**PE P-18:2_22:6**

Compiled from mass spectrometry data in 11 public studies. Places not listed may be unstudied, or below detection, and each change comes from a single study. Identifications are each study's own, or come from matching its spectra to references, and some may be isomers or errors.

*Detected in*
brain (Mus musculus)  2 studies
skeletal muscle (Danio rerio)  1 study
MCF-7 cells (Homo sapiens)  1 study
A549 cells (Homo sapiens)  1 study
heart (Mus musculus)  1 study
adrenal gland (Mus musculus)  1 study
brown adipose tissue (Mus musculus)  1 study
ear skin (Mus musculus)  1 study
eye (Mus musculus)  1 study
kidney (Mus musculus)  1 study
skeletal muscle (Mus musculus)  1 study
small intestine (Mus musculus)  1 study
testis (Mus musculus)  1 study
white adipose tissue (Mus musculus)  1 study
lung airways (Mus musculus)  1 study
lung (Mus musculus)  1 study
bone marrow-derived macrophages (Mus musculus)  1 study
liver (Mus musculus)  1 study
spleen (Myotis lucifugus)  1 study
spleen (Myotis lucifugus with Pseudogymnoascus destructans)  1 study

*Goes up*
TLR9 ligand (48 h) vs no ligand, both preloaded with acetylated LDL — bone marrow-derived macrophages from male C57BL/6J mice — 1.5x (n=4)
TLR4 ligand (24 h) vs untreated — bone marrow-derived macrophages differentiated in culture from C57BL/6J mice — quantified only in TLR4 24 h (n=4)
TLR7 ligand (24 h) vs untreated — bone marrow-derived macrophages differentiated in culture from C57BL/6J mice — quantified only in TLR7 24 h (n=4)
LPS plus IFNγ vs untreated — bone marrow-derived macrophages from mice — 1.9x (n=4)
Fads2 knockout vs wild type — brain of 8-10 week old male C57BL/6J mice — 1.7x (n=3)
Fads2 knockout vs wild type — testis of 8-10 week old male C57BL/6J mice — 3x (n=3)

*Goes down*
full-length NRF2 vs luciferase construct, both with doxycycline — human A549 lung cancer cells with doxycycline-inducible NRF2 shRNA and rescue construct — 1.7x (n=4)
TLR4 ligand (48 h) vs no ligand, both preloaded with acetylated LDL — bone marrow-derived macrophages from male C57BL/6J mice — 2.2x (n=4)